Proteins in human umbilical cord blood plasma after depletion of abundant proteins

Venous umbilical cord blood was collected at birth from infants born between about 25 and 42 weeks of gestation, including healthy controls, infants with culture-confirmed early-onset sepsis and infants treated for culture-negative presumed sepsis; all are considered together here. Before digestion, the plasma was passed over columns that remove fourteen highly abundant proteins, including albumin, the main immunoglobulins, apolipoprotein A-I, fibrinogen, haptoglobin and transferrin. This lets less abundant plasma proteins be seen, but the depleted proteins appear at lower levels than in whole plasma. Blood sat refrigerated for up to four days before plasma was separated.

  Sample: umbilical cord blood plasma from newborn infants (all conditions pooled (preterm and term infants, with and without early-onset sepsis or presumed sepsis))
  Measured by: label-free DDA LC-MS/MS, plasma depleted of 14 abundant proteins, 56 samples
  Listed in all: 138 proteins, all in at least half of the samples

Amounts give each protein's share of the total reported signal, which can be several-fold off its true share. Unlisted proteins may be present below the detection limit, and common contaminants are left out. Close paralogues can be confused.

| gene | accession | protein name | share (ppm) |
| --- | --- | --- | --- |
| APOA1 | P02647 | Apolipoprotein A-I | 61000 |
| AFP | P02771 | Alpha-fetoprotein | 56000 |
| HBA1 | P69905 | Hemoglobin subunit alpha | 51000 |
| HBG1 | P69891 | Hemoglobin subunit gamma-1 | 46000 |
| APOH | P02749 | Beta-2-glycoprotein 1 | 43000 |
| HPX | P02790 | Hemopexin | 40000 |
| C3 | P01024 | Complement C3 | 39000 |
| ALB | P02768 | Albumin | 38000 |
| ITIH2 | P19823 | Inter-alpha-trypsin inhibitor heavy chain H2 | 34000 |
| TTR | P02766 | Transthyretin | 31000 |
| AHSG | P02765 | Alpha-2-HS-glycoprotein | 30000 |
| SERPINA6 | P08185 | Corticosteroid-binding globulin | 26000 |
| AGT | P01019 | Angiotensinogen | 26000 |
| GC | P02774 | Vitamin D-binding protein | 25000 |
| VTN | P04004 | Vitronectin | 23000 |
| APOA2 | P02652 | Apolipoprotein A-II | 23000 |
| CFH | P08603 | Complement factor H | 22000 |
| IGHG1 | P01857 | Immunoglobulin heavy constant gamma 1 | 21000 |
| C4B | P0C0L5 | Complement C4-B | 21000 |
| SERPING1 | P05155 | Plasma protease C1 inhibitor | 20000 |
| APOA4 | P06727 | Apolipoprotein A-IV | 16000 |
| CP | P00450 | Ceruloplasmin | 14000 |
| CLU | P10909 | Clusterin | 14000 |
| F2 | P00734 | Prothrombin | 12000 |
| PLG | P00747 | Plasminogen | 12000 |
| APOB | P04114 | Apolipoprotein B-100 | 12000 |
| APOE | P02649 | Apolipoprotein E | 12000 |
| SERPINC1 | P01008 | Antithrombin-III | 11000 |
| A1BG | P04217 | Alpha-1B-glycoprotein | 9700 |
| ITIH1 | P19827 | Inter-alpha-trypsin inhibitor heavy chain H1 | 9400 |
| SERPINA3 | P01011 | Alpha-1-antichymotrypsin | 9200 |
| HBB | P68871 | Hemoglobin subunit beta | 8500 |
| AFM | P43652 | Afamin | 7600 |
| C7 | P10643 | Complement component C7 | 7500 |
| GSN | P06396 | Gelsolin | 7500 |
| CFB | P00751 | Complement factor B | 7300 |
| C4A | P0C0L4 | Complement C4-A | 7200 |
| CPN2 | P22792 | Carboxypeptidase N subunit 2 | 7100 |
| AMBP | P02760 | Protein AMBP | 6900 |
| AZGP1 | P25311 | Zinc-alpha-2-glycoprotein | 5900 |
| SERPINA1 | P01009 | Alpha-1-antitrypsin | 5300 |
| C5 | P01031 | Complement C5 | 5200 |
| SERPINF2 | P08697 | Alpha-2-antiplasmin | 5100 |
| SERPINA7 | P05543 | Thyroxine-binding globulin | 4100 |
| ITIH4 | Q14624 | Inter-alpha-trypsin inhibitor heavy chain H4 | 3700 |
| F12 | P00748 | Coagulation factor XII | 3600 |
| LGALS3BP | Q08380 | Galectin-3-binding protein | 3200 |
| SERPINF1 | P36955 | Pigment epithelium-derived factor | 3200 |
| A2M | P01023 | Alpha-2-macroglobulin | 3200 |
| PGLYRP2 | Q96PD5 | N-acetylmuramoyl-L-alanine amidase | 3100 |
| IGLC3/IGLC2/IGLC6/… | P0DOY3 | Immunoglobulin lambda constant 3 | 3000 |
| FN1 | P02751 | Fibronectin | 3000 |
| FBLN1 | P23142 | Fibulin-1 | 2900 |
| SERPIND1 | P05546 | Heparin cofactor 2 | 2900 |
| CFI | P05156 | Complement factor I | 2800 |
| LUM | P51884 | Lumican | 2700 |
| C1S | P09871 | Complement C1s subcomponent | 2500 |
| C1QB | P02746 | Complement C1q subcomponent subunit B | 2400 |
| IGKC | P01834 | Immunoglobulin kappa constant | 2200 |
| C4BPA | P04003 | C4b-binding protein alpha chain | 2200 |
| C1QA | P02745 | Complement C1q subcomponent subunit A | 2200 |
| ECM1 | Q16610 | Extracellular matrix protein 1 | 2100 |
| FGG | P02679 | Fibrinogen gamma chain | 2000 |
| ITIH3 | Q06033 | Inter-alpha-trypsin inhibitor heavy chain H3 | 2000 |
| C1R | P00736 | Complement C1r subcomponent | 1900 |
| KNG1 | P01042 | Kininogen-1 | 1900 |
| FGA | P02671 | Fibrinogen alpha chain | 1800 |
| C2 | P06681 | Complement C2 | 1700 |
| SERPINA4 | P29622 | Kallistatin | 1600 |
| CLEC3B | P05452 | Tetranectin | 1500 |
| RBP4 | P02753 | Retinol-binding protein 4 | 1500 |
| C6 | P13671 | Complement component C6 | 1400 |
| F13B | P05160 | Coagulation factor XIII B chain | 1400 |
| PPBP | P02775 | Platelet basic protein | 1300 |
| PON1 | P27169 | Serum paraoxonase/arylesterase 1 | 1200 |
| C1QC | P02747 | Complement C1q subcomponent subunit C | 1200 |
| CPN1 | P15169 | Carboxypeptidase N catalytic chain | 1200 |
| POSTN | Q15063 | Periostin | 1100 |
| HBG2 | P69892 | Hemoglobin subunit gamma-2 | 1100 |
| F10 | P00742 | Coagulation factor X | 1100 |
| VASN | Q6EMK4 | Vasorin | 1100 |
| APOC2 | P02655 | Apolipoprotein C-II | 1000 |
| HBD | P02042 | Hemoglobin subunit delta | 1000 |
| APOC3 | P02656 | Apolipoprotein C-III | 950 |
| TF | P02787 | Serotransferrin | 930 |
| LRG1 | P02750 | Leucine-rich alpha-2-glycoprotein | 920 |
| FCN3 | O75636 | Ficolin-3 | 920 |
| C8B | P07358 | Complement component C8 beta chain | 910 |
| HRG | P04196 | Histidine-rich glycoprotein | 830 |
| PRDX2 | P32119 | Peroxiredoxin-2 | 830 |
| TGFBI | Q15582 | Transforming growth factor-beta-induced protein ig-h3 | 790 |
| SERPINA5 | P05154 | Plasma serine protease inhibitor | 750 |
| C8G | P07360 | Complement component C8 gamma chain | 750 |
| APOC1 | P02654 | Apolipoprotein C-I | 740 |
| ACTG1/ACTB/POTEE/… | P63261 | Actin, cytoplasmic 2 | 730 |
| THBS1 | P07996 | Thrombospondin-1 | 720 |
| BLVRB | P30043 | Flavin reductase (NADPH) | 650 |
| IGFALS | P35858 | Insulin-like growth factor-binding protein complex acid labile subunit | 560 |
| SHBG | P04278 | Sex hormone-binding globulin | 550 |
| KLKB1 | P03952 | Plasma kallikrein | 540 |
| PROS1 | P07225 | Vitamin K-dependent protein S | 540 |
| BCHE | P06276 | Cholinesterase | 530 |
| GPX3 | P22352 | Glutathione peroxidase 3 | 530 |
| FGB | P02675 | Fibrinogen beta chain | 530 |
| F5 | P12259 | Coagulation factor V | 500 |
| PF4/PF4V1 | P02776 | Platelet factor 4 | 450 |
| HSPG2 | P98160 | Basement membrane-specific heparan sulfate proteoglycan core protein | 430 |
| VWF | P04275 | von Willebrand factor | 370 |
| ATRN | O75882 | Attractin | 370 |
| HBZ | P02008 | Hemoglobin subunit zeta | 370 |
| TFRC | P02786 | Transferrin receptor protein 1 | 300 |
| TNC | P24821 | Tenascin | 300 |
| HABP2 | Q14520 | Factor VII-activating protease | 280 |
| CPB2 | Q96IY4 | Carboxypeptidase B2 | 270 |
| THBS4 | P35443 | Thrombospondin-4 | 260 |
| FCGBP | Q9Y6R7 | IgGFc-binding protein | 260 |
| TNXB | P22105 | Tenascin-X | 250 |
| GGH | Q92820 | Gamma-glutamyl hydrolase | 240 |
| SERPINA10 | Q9UK55 | Protein Z-dependent protease inhibitor | 240 |
| CFHR1 | Q03591 | Complement factor H-related protein 1 | 230 |
| PLTP | P55058 | Phospholipid transfer protein | 230 |
| F13A1 | P00488 | Coagulation factor XIII A chain | 220 |
| COL1A1 | P02452 | Collagen alpha-1(I) chain | 220 |
| QSOX1 | O00391 | Sulfhydryl oxidase 1 | 210 |
| LBP | P18428 | Lipopolysaccharide-binding protein | 200 |
| COMP | P49747 | Cartilage oligomeric matrix protein | 190 |
| BPGM | P07738 | Bisphosphoglycerate mutase | 190 |
| LCP1 | P13796 | Plastin-2 | 170 |
| ORM1 | P02763 | Alpha-1-acid glycoprotein 1 | 170 |
| COL6A3 | P12111 | Collagen alpha-3(VI) chain | 160 |
| C8A | P07357 | Complement component C8 alpha chain | 150 |
| CD14 | P08571 | Monocyte differentiation antigen CD14 | 150 |
| HGFAC | Q04756 | Hepatocyte growth factor activator serine protease | 130 |
| CETP | P11597 | Cholesteryl ester transfer protein | 120 |
| ICAM2 | P13598 | Intercellular adhesion molecule 2 | 110 |
| OGN | P20774 | Mimecan | 65 |
| EFEMP1 | Q12805 | EGF-containing fibulin-like extracellular matrix protein 1 | 64 |
| NCAM1 | P13591 | Neural cell adhesion molecule 1 | 17 |

Alpha-fetoprotein and the fetal hemoglobin gamma chain rank near the top, as expected for fetal blood. Hemoglobin chains also point to some red-cell lysis, which is plausible given delays before centrifugation. Apolipoprotein A-I and albumin still rank among the most abundant despite depletion, showing that removal was incomplete; the rest of the list is dominated by apolipoproteins, complement, protease inhibitors and carrier proteins made by the liver. The percentages are each protein's share of the total signal, not absolute amounts.